## TG 22:5_36:1

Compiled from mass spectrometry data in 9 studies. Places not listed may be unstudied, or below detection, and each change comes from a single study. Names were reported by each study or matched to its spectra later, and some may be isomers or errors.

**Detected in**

blood plasma (Homo sapiens)	2 studies
liver (Mus musculus)	2 studies
blood serum (Homo sapiens)	1 study
MCF-7 cells (Homo sapiens)	1 study
A549 cells (Homo sapiens)	1 study
bone marrow-derived macrophages (Mus musculus)	1 study
liver tumor (Mus musculus)	1 study

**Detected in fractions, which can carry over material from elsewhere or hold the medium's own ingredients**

SH-SY5Y cells, endolysosomes (Homo sapiens)	1 study

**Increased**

bone marrow-derived macrophages from male C57BL/6J mice; acetylated LDL preload vs untreated: 8.1× (n=4)
bone marrow-derived macrophages from male C57BL/6J mice; TLR3 ligand (48 h) vs untreated: 29× (n=4)
bone marrow-derived macrophages from male C57BL/6J mice; TLR4 ligand (48 h) vs untreated: 34× (n=4)
bone marrow-derived macrophages from male C57BL/6J mice; TLR3 ligand (48 h) vs no ligand, both preloaded with acetylated LDL: 3.5× (n=4); this study has 2 more such comparisons
bone marrow-derived macrophages differentiated in culture from C57BL/6J mice; TLR3 ligand (24 h) vs untreated: 12× (n=4)
bone marrow-derived macrophages differentiated in culture from C57BL/6J mice; TLR4 ligand (24 h) vs untreated: 6.7× (n=4)
bone marrow-derived macrophages differentiated in culture from C57BL/6J mice; TLR3 ligand (48 h) vs untreated: 30× (n=4)
bone marrow-derived macrophages differentiated in culture from C57BL/6J mice; TLR4 ligand (48 h) vs untreated: 13× (n=4)
bone marrow-derived macrophages differentiated in culture from C57BL/6J mice; TLR7 ligand (48 h) vs untreated: 2.3× (n=4)
bone marrow-derived macrophages from C57BL/6J mice; TLR3 ligand (48 h) vs untreated, wild type: 25× (n=3)
bone marrow-derived macrophages from C57BL/6J mice; TLR4 ligand (48 h) vs untreated, wild type: 16× (n=4)
bone marrow-derived macrophages from C57BL/6J mice; TLR4 ligand (48 h) vs untreated, TRIF knockout: 3.2× (n=3)
bone marrow-derived macrophages from C57BL/6J mice; TLR3 ligand (48 h) vs untreated: 57× (n=4)
bone marrow-derived macrophages from C57BL/6J mice; TLR4 ligand (48 h) vs untreated: 13× (n=4)
bone marrow-derived macrophages from C57BL/6J mice; TLR7 ligand (48 h) vs untreated: 6.3× (n=4)
bone marrow-derived macrophages from C57BL/6J mice; TLR9 ligand (48 h) vs untreated: 2.7× (n=4)
bone marrow-derived macrophages from C57BL/6J mice; TLR4 ligand (48 h) vs untreated, in MyD88 knockout: 2.3× (n=4)
bone marrow-derived macrophages from C57BL/6J mice, wild-type; interferon-gamma vs untreated: 3.1× (n=4)
bone marrow-derived macrophages from C57BL/6J mice, wild-type; TLR3 ligand vs untreated: 26× (n=4)
bone marrow-derived macrophages from C57BL/6J mice, wild-type; TLR4 ligand vs untreated: 4.9× (n=4)
bone marrow-derived macrophages from C57BL/6J mice, wild-type; TLR4 ligand plus interferon-gamma vs untreated: 12× (n=4); this study has 2 more such comparisons
liver of adult male C57BL/6N mice; high fat diet vs control diet, both PBS injected: 13× (n=4)
liver of adult male mice; chronic 10% CCl4 vs olive oil control: 1.6× (n=6)
hepatocellular carcinoma tumor tissue of adult male C57BL/6N mice vs liver of adult male C57BL/6N mice; tumor vs adjacent liver, high fat diet with diethylnitrosamine: 2.7× (n=4)
human MCF-7 breast cancer cells; giredestrant (7 days) vs DMSO: 3.3× (n=4)
human MCF-7 breast cancer cells; giredestrant (14 days) vs DMSO: 1.6× (n=4)
human MCF-7 breast cancer cells; giredestrant (1 nM, 7 days) vs DMSO: 3.5× (n=4)
human MCF-7 breast cancer cells; palbociclib (200 nM, 7 days) vs DMSO: 2.4× (n=4)
human MCF-7 breast cancer cells; giredestrant plus palbociclib (7 days) vs DMSO: 13× (n=4)
human T-47D breast cancer cells; giredestrant (1 nM, 7 days) vs DMSO: 1.7× (n=4)
human T-47D breast cancer cells; giredestrant plus palbociclib (7 days) vs DMSO: 1.6× (n=4)

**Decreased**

bone marrow-derived macrophages from male C57BL/6J mice; TLR2 ligand (48 h) vs untreated: 2.2× (n=4)
bone marrow-derived macrophages from male C57BL/6J mice; TLR9 ligand (48 h) vs untreated: 2.5× (n=4)
bone marrow-derived macrophages differentiated in culture from C57BL/6J mice; TLR9 ligand (24 h) vs untreated: 1.6× (n=4)
bone marrow-derived macrophages from C57BL/6J mice, IFNAR knockout; TLR4 ligand vs untreated, in IFNAR knockout cells: 1.8× (n=4)